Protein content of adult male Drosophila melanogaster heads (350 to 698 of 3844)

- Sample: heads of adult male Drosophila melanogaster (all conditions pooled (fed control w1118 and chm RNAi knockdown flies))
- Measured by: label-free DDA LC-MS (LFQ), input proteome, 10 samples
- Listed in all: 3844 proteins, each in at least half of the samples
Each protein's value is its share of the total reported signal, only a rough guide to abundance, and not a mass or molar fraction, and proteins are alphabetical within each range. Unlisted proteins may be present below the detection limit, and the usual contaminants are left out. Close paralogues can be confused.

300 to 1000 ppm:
- AANATL2 – Arylalkylamine N-acetyltransferase-like 2 [Q9VMG0]
- Ak2 – Adenylate kinase 2 [Q9U915]
- Aldh7A1 – Aldehyde dehydrogenase 7 family member A1 [Q8SXQ1]
- Ank – Ankyrin, isoform B [Q0KIE7]
- Ank2 – Ankyrin 2, isoform U [M9MRX4]
- anon-WO0172774.89 – Uncharacterized protein, isoform A [Q9VTY2]
- Ar5 – LD24679p [Q9VHX4]
- Arc42 – Short-chain specific acyl-CoA dehydrogenase, mitochondrial [Q9VDT1]
- Arr1 – Phosrestin-2 [P15372]
- BcDNA:GH11984 – Uncharacterized protein, isoform D [A0A1Z1CN86]
- BcDNA:RH10371 – FI02976p [Q9VV24]
- BEST:GH11240 – Bifunctional purine biosynthesis protein ATIC [Q9VC18]
- CaMKII – Calcium/calmodulin-dependent protein kinase type II alpha chain [Q00168]
- capt – Adenylyl cyclase-associated protein [Q9VPX6]
- cathD – CathD, isoform A [Q7K485]
- Cdc42 – Cdc42 homolog [P40793]
- Cdep – Chondrocyte-derived ezrin-like domain containing protein, isoform G [A8JQT5]
- CG1354 – Obg-like ATPase 1 [Q8SWU7]
- CG2088 – Myosin-7a binding protein, isoform Q [A0A0B4KEE5]
- CG3107 – Presequence protease, mitochondrial [Q9V9E3]
- CG45076 – Uncharacterized protein CG45076 [C0HK92]
- CG7468 – Uncharacterized protein, isoform J [M9PHF2]
- cib – Ciboulot, isoform A [O97428]
- CkIIalpha – Casein kinase II subunit alpha [P08181]
- cl – Clot protein [Q9VMQ9]
- cpx – Complexin [Q8IPM8]
- CRMP – dihydropyrimidinase [Q9V3N7]
- CT27394 – GEO08256p1 [Q9W306]
- ctp/Cdlc2 – Dynein light chain 1, cytoplasmic [Q24117]
- Cyp4g15 – Cytochrome P450 4g15 [Q9VYY4]
- Cyt-b5-r – Cytochrome b5-related protein [P19967]
- Desat1 – Desaturase 1, isoform A [Q7K4Y0]
- Dhpr – Dihydropteridine reductase [Q9VSU6]
- Dmel\CG11267 – 10 kDa heat shock protein, mitochondrial [Q9VU35]
- Dmel\CG13022 – Uncharacterized protein [Q9VVC2]
- Dmel\CG13056 – GEO13385p1 [Q9VV37]
- Dmel\CG1561 – CHK domain-containing protein [Q7KV34]
- Dmel\CG1648 – GH20817p [Q7K2P3]
- Dmel\CG17127 – Uncharacterized protein, isoform A [Q9VKQ2]
- Dmel\CG1737 – Uncharacterized protein, isoform C [X2JEU3]
- Dmel\CG2269 – Uncharacterized protein, isoform B [A1Z847]
- Dmel\CG2852 – Peptidyl-prolyl cis-trans isomerase [Q9W227]
- Dmel\CG31140 – Diacylglycerol kinase [Q7KS34]
- Dmel\CG31195 – MIP05539p [Q8IN49]
- Dmel\CG31221 – GH25289p [Q7JRL9]
- Dmel\CG3436 – U5 small nuclear ribonucleoprotein 40 kDa protein [Q9VPL0]
- Dmel\CG3609 – Trans-1,2-dihydrobenzene-1,2-diol dehydrogenase [Q9VQB4]
- Dmel\CG42361 – Uncharacterized protein [Q9W136]
- Dmel\CG4587 – Stolid, isoform J [A8DZ06]
- Dmel\CG4598 – Enoyl-CoA delta isomerase 1, mitochondrial [Q9VL68]
- Dmel\CG6834 – FI23918p1 [Q9VGJ7]
- Dmel\CG7675 – GH26851p [Q8T0J5]
- Dmel\CG7888 – GH09436p [Q7YTZ0]
- Dmel\CG8067 – Arginine-hydroxylase NDUFAF5, mitochondrial [Q7K1S1]
- Dmel\CG9150 – Uncharacterized protein [Q9VMH9]
- Dmel\CG9331 – Glyoxylate reductase/hydroxypyruvate reductase [Q7KT11]
- dpy – Dumpy, isoform S [M9PCJ6]
- drk – Growth factor receptor-bound protein 2 [Q08012]
- eEF5 – Eukaryotic translation initiation factor 5A [Q9GU68]
- eIF3c – Eukaryotic translation initiation factor 3 subunit C [A1ZAX1]
- eIF4A – Eukaryotic initiation factor 4A [Q02748]
- FeCh – Ferrochelatase, mitochondrial [Q9V9S8]
- futsch – Microtubule-associated protein futsch [Q9W596]
- Gale – UDP-glucose 4-epimerase [Q9W0P5]
- glob1 – GEO09476p1 [Q9VF15]
- GlyRS – Glycine--tRNA ligase [Q9VUK8]
- Glys – Glycogen [starch] synthase [Q9VFC8]
- grsm – GH27579p [Q9V3D8]
- Hsc70-3 – Endoplasmic reticulum chaperone BiP [P29844]
- Hsc70-5 – Heat shock 70 kDa protein cognate 5 [P29845]
- Hsc70Cb – Hsc70Cb, isoform G [M9MSL3]
- Hsdl2 – Hydroxysteroid dehydrogenase-like protein 2 [Q9VB10]
- Hsp60A – Heat shock protein 60A [O02649]
- hyd – E3 ubiquitin-protein ligase hyd [P51592]
- Idgf6 – Imaginal disk growth factor 6 [Q23997]
- Idh3g – Isocitrate dehydrogenase (NAD(+)) 3 non-catalytic subunit gamma, isoform A [Q8MT18]
- igl – Igloo, isoform A [Q7JPS2]
- jef – Jet fuel, isoform A [A1Z9U2]
- kst – Karst, isoform B [Q7KV69]
- Ktl – GH08630p [Q9VDH3]
- Lam – Lamin Dm0 [P08928]
- LManII – Alpha-mannosidase [Q8IPB7]
- Lsd-1 – Lipid storage droplet-1, isoform D [A0A0B4KHZ1]
- Mal-B2 – alpha-glucosidase [Q8IPA2]
- mt:ATPase8 – ATP synthase protein 8 [P84345]
- ND-18 – NADH dehydrogenase [ubiquinone] iron-sulfur protein 4, mitochondrial [Q9VWI0]
- ND-39 – NADH dehydrogenase (Ubiquinone) 39 kDa subunit, isoform A [Q9VPE2]
- ND-42 – NADH dehydrogenase [ubiquinone] 1 alpha subcomplex subunit 10, mitochondrial [P91929]
- ND-75 – NADH-ubiquinone oxidoreductase 75 kDa subunit, mitochondrial [Q94511]
- ND-ACP – Acyl carrier protein, mitochondrial [Q94519]
- ND-ASHI – NADH dehydrogenase [ubiquinone] 1 beta subcomplex subunit 8, mitochondrial [Q9W3X7]
- ND-B17 – GM23292p [Q9V3W2]
- ND-B22 – NADH dehydrogenase [ubiquinone] 1 beta subcomplex subunit 9 [Q9VJZ4]
- nec – GH10112p [Q7JWX3]
- Non2 – LD45195p [Q9VZY0]
- nSyb – Neuronal synaptobrevin [Q9W0C1]
- Obp56d – General odorant-binding protein 56d [Q8SY61]
- Obp99b – General odorant-binding protein 99b [Q9VAI6]
- Obp99c – GEO07291p1 [Q9VAI9]
- Pfrx – 6-phosphofructo-2-kinase, isoform A [Q0KHQ6]
- Pka-R2 – cAMP-dependent protein kinase type II regulatory subunit [P81900]
- Pkc98E – Protein kinase C [P13678]
- PMCA – Calcium-transporting ATPase [Q59DP9]
- Pp2B-14D – Serine/threonine-protein phosphatase 2B catalytic subunit 2 [Q27889]
- pr – 6-pyruvoyl tetrahydrobiopterin synthase [P48611]
- Prat2 – Amidophosphoribosyltransferase [Q9VRZ1]
- Prosbeta6 – Proteasome subunit beta type-1 [P40304]
- Psa – Aminopeptidase [Q9W0E4]
- Psat – Phosphoserine aminotransferase [Q9VAN0]
- Pu – GTP cyclohydrolase 1 [P48596]
- Ran – GTP-binding nuclear protein Ran [Q9VZ23]
- Rbcn-3A – Rabconnectin-3A [Q9W425]
- rl – Mitogen-activated protein kinase ERK-A [P40417]
- RpL10 – Large ribosomal subunit protein uL16 [O61231]
- RpL11 – Large ribosomal subunit protein uL5 [P46222]
- RpL13 – Large ribosomal subunit protein eL13 [P41126]
- RpL14 – Large ribosomal subunit protein eL14 [P55841]
- RpL15 – Large ribosomal subunit protein eL15 [O17445]
- RpL17 – Large ribosomal subunit protein uL22 [Q9W3W8]
- RpL21 – Large ribosomal subunit protein eL21 [Q9V9M7]
- RpL22 – Large ribosomal subunit protein eL22 [P50887]
- RpL27 – 60S ribosomal protein L27 [Q9VBN5]
- RpL3 – Large ribosomal subunit protein uL3 [O16797]
- RpL35 – Large ribosomal subunit protein uL29 [Q9W499]
- Rpn12 – 26S proteasome regulatory complex subunit p30 [Q9V436]
- RpS10b – Small ribosomal subunit protein eS10B [Q9VWG3]
- RpS12 – Small ribosomal subunit protein eS12 [P80455]
- RpS14b/RpS14a – Small ribosomal subunit protein uS11B [C0HKA1]
- RpS15 – 40S ribosomal protein S15 [Q7JZW2]
- RpS18 – Small ribosomal subunit protein uS13 [P41094]
- RpS24 – 40S ribosomal protein S24 [Q9W229]
- RpS27A/Ubi-p63E – Ubiquitin-ribosomal protein eS31 fusion protein [P15357]
- RpS3A – Small ribosomal subunit protein eS1 [P55830]
- RpS8 – Small ribosomal subunit protein eS8 [Q8MLY8]
- rumpel – FI02094p [Q9W3R0]
- SdhB – Succinate dehydrogenase [ubiquinone] iron-sulfur subunit, mitochondrial [P21914]
- SdhC – RH44771p [Q9VGS3]
- se – Pyrimidodiazepine synthase [Q9VSL3]
- Septin2 – Septin-2 [P54359]
- sgll – Sugarlethal, isoform B [Q7KSW3]
- sm – Smooth, isoform T [A0A0B4K7I2]
- smt3 – Small ubiquitin-related modifier [O97102]
- Snap25 – Synaptosomal-associated protein 25 [P36975]
- SP170 – Peptidase S1 domain-containing protein [Q9VT23]
- speck – Arylalkylamine N-acetyltransferase 1 [Q94521]
- sxc – O-glycosyltransferase [Q7KJA9]
- TER94 – Transitional endoplasmic reticulum ATPase TER94 [Q7KN62]
- TotA – Protein Turandot A [Q8IN44]
- trol – Terribly reduced optic lobes, isoform AF [M9NDL5]
- UQCR-11 – Cytochrome b-c1 complex subunit 6 [A8Y535]
- UQCR-14 – Cytochrome b-c1 complex subunit 7 [Q9VXI6]
- Urod – Uroporphyrinogen decarboxylase [Q9V595]
- Vap33 – VAMP-associated protein 33kDa, isoform A [Q7KVX5]
- Vha36-1 – V-type proton ATPase subunit D 1 [Q9V7D2]
- VhaSFD – V-type proton ATPase subunit H [Q9V3J1]
- Vps29 – Vacuolar protein sorting-associated protein 29 [Q9VPX5]
- wal – Walrus, isoform A [Q7KN94]
- whd – carnitine O-palmitoyltransferase [Q7JQH9]
- wupA – Troponin I [P36188]
- yellow-c – Protein yellow [Q9VJQ3]
- Zasp66 – GH19182p [Q95TZ7]
- zip – Zipper, isoform C [Q59E58]

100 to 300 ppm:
- Acer – Angiotensin-converting enzyme-related protein [Q9VLJ6]
- Acsl – Acyl-CoA synthetase long-chain, isoform C [A1Z7H3]
- Akap200 – A-kinase anchor protein 200 [Q9VLL3]
- ALiX – ALG-2 interacting protein X [Q9VB05]
- alphaCOP – Coatomer subunit alpha [Q9W0B8]
- AP-2mu – Adaptor protein complex 2, mu subunit, isoform A [O62530]
- Ar4 – LD24696p [Q7JVH6]
- Arpc1 – Actin-related protein 2/3 complex subunit [O97182]
- BcDNA:RH09070 – RH09070p [Q9W4U2]
- bero – UPAR/Ly6 domain-containing protein bero [Q9VII1]
- BEST:GH10831 – RH54371p [Q6NMY2]
- betaCOP – Coatomer subunit beta [P45437]
- bor – ATPase family AAA domain-containing protein 3A homolog [Q9VEX6]
- Bsg – Basigin, isoform G [Q7KTJ7]
- bt – Bent, isoform F [D1YSG0]
- CadN – Neural-cadherin [O15943]
- CAH1 – Carbonic anhydrase 1 [Q9V396]
- CalpB – Calpain-B [Q9VT65]
- CCT4 – T-complex protein 1 subunit delta [Q9VK69]
- Cdk5 – Cyclin-dependent kinase 5 homolog [P48609]
- Cds – Phosphatidate cytidylyltransferase, photoreceptor-specific [P56079]
- CG11005 – LD44221p [Q8SX57]
- CG15014 – THUMP domain-containing protein 1 homolog [Q9VZD8]
- CG16760 – Purine nucleoside phosphorylase [Q7KV94]
- CG17837 – GH12395p [Q95SN8]
- CG17896 – Probable methylmalonate-semialdehyde/malonate-semialdehyde dehydrogenase [acylating], mitochondrial [Q7KW39]
- CG5641 – Interleukin enhancer-binding factor 2 homolog [Q9VG73]
- CG6247 – 5' nucleotidase B, isoform D [Q9VWV2]
- CG7072 – GEO11286p1 [Q5U126]
- CG8306 – Putative fatty acyl-CoA reductase CG8306 [Q960W6]
- ChAT – Choline O-acetyltransferase [P07668]
- colt – Congested-like trachea protein [Q9VQG4]
- cora – Protein 4.1 homolog [Q9V8R9]
- Cpr64Ac – Cuticular protein 64Ac [Q9VZG0]
- Cpr65Au – Cuticular protein 65Au, isoform A [Q9I7Q5]
- Cpr66D – Cuticular protein 66D [Q9VSN3]
- Cpr67B – Cuticular protein 67B [Q9VSY0]
- CPT2 – Carnitine palmitoyltransferase 2 [Q9VZW7]
- CRAT – Carnitine O-Acetyl-Transferase, isoform E [A0A126GUQ4]
- Crk – Adapter molecule Crk [Q9XYM0]
- Csp – DnaJ homolog subfamily C member 5 homolog [Q03751]
- D2hgdh – D-2-hydroxyglutarate dehydrogenase, mitochondrial [Q7K511]
- Dak1 – UMP-CMP kinase [Q9VBI2]
- deltaCOP – Coatomer subunit delta [Q7K7G0]
- Dmel\CG10098 – LD30995p [Q9VI64]
- Dmel\CG10132 – GH25853p [Q9VIU8]
- Dmel\CG1440 – Bleomycin hydrolase [A8JV22]
- Dmel\CG15201 – GEO11412p1 [Q9VZ24]
- Dmel\CG31313 – GEO08217p1 [Q8SZN1]
- Dmel\CG31548 – Ketoreductase domain-containing protein [Q8IPP8]
- Dmel\CG34247 – GEO11093p1 [Q6IL43]
- Dmel\CG4115 – LD12305p [Q9VGA3]
- Dmel\CG4199 – Uncharacterized protein, isoform A [O77266]
- Dmel\CG44195 – Uncharacterized protein [M9PEG1]
- Dmel\CG5171 – Trehalose 6-phosphate phosphatase [Q9VM19]
- Dmel\CG5787 – LD23647p [Q9VK59]
- Dmel\CG5903 – MICOS complex subunit [Q9VEY5]
- Dmel\CG6028 – GH23390p [Q95SI7]
- Dmel\CG6330 – GH09623p [Q9VBA0]
- Dmel\CG6415 – Aminomethyltransferase [Q9VKR4]
- Dmel\CG7135 – CHK domain-containing protein [Q9VWY5]
- Dmel\CG8086 – Uncharacterized protein, isoform J [Q7KTI6]
- Dmel\CG8778 – SD19268p [A1Z934]
- Dmel\CG8993 – GEO01508p1 [Q9W022]
- Dmel\CG9391 – Inositol-1-monophosphatase [Q7KTW5]
- DmTOM1 – GH05942p [Q9VSZ1]
- Droj2 – DnaJ-like-2, isoform A [Q9VFV9]
- Drp1 – Dynamin related protein 1, isoform A [Q9VQE0]
- Drsl4 – Dro4 protein [Q8IRD6]
- Drsl5 – Drosomycin-like 5 [Q9VZR2]
- Eato – Engulfment ABC transporter in the ovary, isoform B [Q0E8Q7]
- EG:BACR7A4.14 – EG:BACR7A4.14 protein [Q9U1L2]
- ERp60 – Protein disulfide-isomerase [Q3YMU0]
- Etf-QO – Electron transfer flavoprotein-ubiquinone oxidoreductase [Q7JWF1]
- fbp – Fructose-1,6-bisphosphatase, isoform C [X2JES1]
- Fdh – Alcohol dehydrogenase class-3 [P46415]
- Fis1 – Mitochondrial fission 1 protein [B7YZT2]
- for – cGMP-dependent protein kinase, isozyme 2 forms cD4/T1/T3A/T3B [Q03043]
- Galk – GH11113p [Q95U34]
- Gart – Trifunctional purine biosynthetic protein adenosine-3 [P00967]
- GC1 – Glutamate carrier 1, isoform A [Q9VGF7]
- Gcat – 2-amino-3-ketobutyrate coenzyme A ligase, mitochondrial [Q9VTN9]
- Ge-1 – Enhancer of mRNA-decapping protein 4 homolog [Q9VKK1]
- GILT1 – GILT-like protein 1 [Q95RA9]
- Gip – Putative hydroxypyruvate isomerase [P36951]
- GLS – Glutaminase, isoform E [A1Z942]
- Glt – Glutactin [P33438]
- Gs1l – Probable pseudouridine-5'-phosphatase [Q94529]
- GstE9 – Glutathione S transferase E9 [Q7K8X7]
- GstS1 – Glutathione S-transferase S1 [P41043]
- Had1 – Beta hydroxy acid dehydrogenase 1, isoform A [Q9VXI1]
- Hibadh – 3-hydroxyisobutyrate dehydrogenase, mitochondrial [Q9V8M5]
- Hn – Protein henna [P17276]
- Hsc70-1 – Heat shock 70 kDa protein cognate 1 [P29843]
- Idgf2 – Chitinase-like protein Idgf2 [Q9V3D4]
- Inx3 – Innexin inx3 [Q9VAS7]
- Irp-1B – Iron regulatory protein 1B [Q9VGZ3]
- Kap-alpha3 – Importin subunit alpha [Q9V455]
- kl-2 – Male fertility factor kl2 [Q5LJP0]
- l(2)tid – DnaJ homolog l(2)tid, mitochondrial [Q27237]
- LanA – Laminin subunit alpha [Q00174]
- Lcp65Ac – Cuticle protein DCP2 [P92181]
- Lon – Lon protease homolog, mitochondrial [Q7KUT2]
- lost – LD30155p [Q9VN21]
- Mdr65 – Multidrug resistance protein homolog 65 [Q00748]
- mgl – Megalin, isoform A [A8JTM7]
- Mgtor – Nucleoprotein TPR [A1Z8P9]
- Mipp1 – Multiple inositol polyphosphate phosphatase 1 [Q9VV72]
- Mlc-c – Myosin-2 essential light chain [P54357]
- Mlp84B – Muscle LIM protein Mlp84B [Q24400]
- Ms – Dromyosuppressin [P61849]
- Mtch – LD43650p [Q9V3Y4]
- Ncc69 – Sodium chloride cotransporter 69, isoform E [M9PI37]
- ND-13A – NADH dehydrogenase [ubiquinone] iron-sulfur protein 6, mitochondrial [Q9VMU0]
- ND-13B – NADH dehydrogenase (Ubiquinone) 13 kDa B subunit [Q9VTB4]
- ND-19 – NADH dehydrogenase [ubiquinone] 1 alpha subcomplex subunit 8 [Q9W125]
- ND-24 – NADH dehydrogenase (Ubiquinone) 24 kDa subunit, isoform A [Q9VX36]
- ND-49 – Complex I-49kD [Q9V4E0]
- ND-AGGG – GEO11417p1 [Q7PL91]
- ND-B14 – NADH dehydrogenase (Ubiquinone) B14 subunit, isoform A [Q7JZK1]
- ND-B16.6 – NADH dehydrogenase (Ubiquinone) B16.6 subunit, isoform A [Q9W402]
- ND-B17.2 – NADH dehydrogenase [ubiquinone] 1 alpha subcomplex subunit 12 [Q9VQD7]
- Ndae1 – Anion exchange protein [M9PB59]
- Nrg – Neuroglian [P20241]
- nrv1 – Sodium/potassium-transporting ATPase subunit beta-1 [Q24046]
- nwk – Protein nervous wreck [X2JAU8]
- Obsc – Protein Obscurin [A8DYP0]
- OtopLa – Otopetrin-like a, isoform D [M9PGQ4]
- P32 – CG6459 protein [Q7JXC4]
- Past1 – EH domain containing protein [Q8T6I0]
- pdgy – Luciferin 4-monooxygenase [Q9VXZ8]
- Pfas – Phosphoribosylformylglycinamidine synthase [P35421]
- Pgls – Probable 6-phosphogluconolactonase [Q9VZ64]
- PIP4K – Phosphatidylinositol 5-phosphate 4-kinase, isoform A [Q8SXX1]
- Pp1alpha-96A – Serine/threonine-protein phosphatase alpha-1 isoform [P48461]
- Pp2A-29B – Serine/threonine-protein phosphatase PP2A 65 kDa regulatory subunit [P36179]
- pug – C-1-tetrahydrofolate synthase, cytoplasmic [O96553]
- Q8MMD3 – Epidermal growth factor receptor pathway substrate clone 15, isoform C
- Rab11 – Rab11 [O18335]
- Rab3 – Ras-related protein Rab-3 [P25228]
- rdgB – Protein retinal degeneration B [P43125]
- rhea – Rhea, isoform B [Q9VSL8]
- ringer – Tubulin polymerization-promoting protein homolog [Q9VV43]
- RpL12 – Large ribosomal subunit protein uL11 [Q9W1B9]
- RpL18 – Large ribosomal subunit protein eL18 [Q9VS34]
- RpL18A – Large ribosomal subunit protein eL20 [P41093]
- RpL19 – Large ribosomal subunit protein eL19 [P36241]
- RpL23A – FI01658p [Q9W0A8]
- RpL24 – Large ribosomal subunit protein eL24 [Q9VJY6]
- RpL27A – Large ribosomal subunit protein uL15 [P41092]
- RpL34a – Large ribosomal subunit protein eL34 [Q9VBH8]
- RpL5 – Large ribosomal subunit protein uL18 [Q9W5R8]
- RpL7 – Large ribosomal subunit protein uL30 [P32100]
- Rpn1 – 26S proteasome non-ATPase regulatory subunit 2 [Q9VW54]
- RpS11 – Small ribosomal subunit protein uS17 [Q0E9B6]
- RpS17 – Small ribosomal subunit protein eS17 [P17704]
- RpS19a – Small ribosomal subunit protein eS19A [P39018]
- RpS23 – Small ribosomal subunit protein uS12 [Q8T3U2]
- RpS25 – Small ribosomal subunit protein eS25 [P48588]
- RpS26 – Small ribosomal subunit protein eS26 [P13008]
- RpS27 – 40S ribosomal protein S27 [Q9VBU9]
- RpS4 – Small ribosomal subunit protein eS4 [P41042]
- RpS6 – Small ribosomal subunit protein eS6 [P29327]
- RpS9 – Small ribosomal subunit protein uS4 [P55935]
- Scp2 – Calcium-binding protein [O16158]
- SerRS – serine--tRNA ligase [Q9VQL1]
- Sfxn1-3 – Sideroflexin-1-3 [Q9VN13]
- shot – Short stop, isoform H [A1Z9J3]
- Sord1 – Sorbitol dehydrogenase [O97479]
- Spn88Ea – Serine protease inhibitor 88Ea [Q9VFC2]
- sun – Protein stunted [Q9VXN2]
- svr – Carboxypeptidase D [P42787]
- Taldo – Probable transaldolase [Q9W1G0]
- Tctp – Translationally-controlled tumor protein homolog [Q9VGS2]
- TppII – Tripeptidyl-peptidase 2 [Q9V6K1]
- Tppl – Trehalose 6-phosphate phosphatase [Q9VM18]
- Tsp5D – Tetraspanin [Q9W441]
- Uch-L5 – Ubiquitin carboxyl-terminal hydrolase [Q9XZ61]
- Uev1A – GEO06356p1 [Q9VRL1]
- uzip – Protein unzipped [P10379]
- VAChT – Vesicular acetylcholine transporter [O17444]
- Vajk4 – LD27203p [Q7K0W4]
- veli – Protein lin-7 homolog [Q9VBY7]
- Vha14-1 – V-type proton ATPase subunit F 1 [Q24583]
- Vha68-2 – V-type proton ATPase catalytic subunit A isoform 2 [Q27331]
- vib – MIP08680p [Q9VDY8]
- wdb – Serine/threonine protein phosphatase 2A regulatory subunit [Q9VB23]